## Os02g0178500 Dem protein, Oryza sativa

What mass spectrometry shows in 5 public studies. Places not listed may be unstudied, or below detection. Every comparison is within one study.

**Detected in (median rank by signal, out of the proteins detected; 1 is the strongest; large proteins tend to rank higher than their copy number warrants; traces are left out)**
* shoot (Oryza sativa with Rhizoctonia solani) | rank 1600 of 4300 (1 study)
* shoot | rank 1700 of 4300 (1 study)
* cultured cells | rank 1300 of 1900 (1 study)
* seed | rank 2300 of 6000 (1 study)
* leaf | rank 3200 of 7500 (3 studies, 2700 to 3700)